## Mitochondrial nuclease (NUC1), Saccharomyces cerevisiae [P08466]

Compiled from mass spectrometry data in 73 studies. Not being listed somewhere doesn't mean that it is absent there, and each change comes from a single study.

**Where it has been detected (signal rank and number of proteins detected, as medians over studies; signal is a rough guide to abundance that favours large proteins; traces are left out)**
- meiotic cells: no. 1000 of 2600 (1 study)
- cultured cells: no. 1500 of 3400 (57 studies, middle half 1300 to 1700)

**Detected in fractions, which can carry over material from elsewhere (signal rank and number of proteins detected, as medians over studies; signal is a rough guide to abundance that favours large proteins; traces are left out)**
- cultured cells, mitochondria: no. 340 of 2700 (6 studies, 280 to 830)
- cultured cells, 3,000 g pellet: no. 540 of 3900 (1 study)
- cultured cells, 1,000 g pellet: no. 610 of 3900 (1 study)
- cultured cells, insoluble fraction: no. 540 of 2800 (1 study)
- cultured cells, nucleus: no. 670 of 3400 (2 studies, 390 to 950)
- cultured cells, carbonate-washed membranes: no. 660 of 2900 (1 study)
- cultured cells, vacuoles: no. 570 of 2100 (1 study)
- cultured cells, vacuolar membrane: no. 680 of 2600 (1 study)

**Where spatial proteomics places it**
- mitochondrion: yeast cells

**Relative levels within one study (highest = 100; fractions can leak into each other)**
- fractions of cultured cells: carbonate-washed membranes 100, ER membranes, Rtn1 immunoisolation 90, crude membranes 41, whole 32
- fractions of cultured cells: 3,000 g pellet 100, 1,000 g pellet 81, 6,000 g pellet 27, 12,000 g pellet 1

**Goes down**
- tunicamycin (4 h) vs untreated [wild-type Saccharomyces cerevisiae cells grown in SCD medium]: 1.8× (n=4)
- tunicamycin (4 h) vs untreated, in rpn4 deletion cells [wild-type Saccharomyces cerevisiae cells grown in SCD medium]: 1.5× (n=4)
- ups1Δ vs wild type [Saccharomyces cerevisiae cells grown in synthetic complete glucose medium]: 1.9× (n=4)
- 42 °C for 60 min vs 25 °C, Hsf1-depleted Msn2/4-deleted cells [Saccharomyces cerevisiae cells]: 1.9× (n=3)
- 37 °C for 60 min vs 25 °C, Hsf1-depleted Msn2/4-deleted cells [Saccharomyces cerevisiae cells]: 2.7× (n=3)
- spe1 deletion vs wild type, both under 6 h nitrogen starvation [Saccharomyces cerevisiae BY4741 yeast cells]: 2.2× (n=4)
- desiccated and rehydrated soluble fraction vs total lysate [clarified lysate of Saccharomyces cerevisiae BY4742 cells from log-phase culture]: 4.4× (n=3)
- 8 mM DTT (2 h) vs untreated [whole-cell homogenate of Saccharomyces cerevisiae (strain SSY122) cells grown in SCD medium]: 1.6× (n=3)

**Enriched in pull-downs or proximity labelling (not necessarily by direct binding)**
- Mic60-PA pull-down vs untagged wild-type control [Protein A affinity purifications from Saccharomyces cerevisiae mitochondria]: 11× (n=4)
- Aim11-HA pull-down vs empty vector [anti-HA immunoprecipitates from isolated mitochondria of Saccharomyces cerevisiae]: quantified only in Aim11-HA (n=2)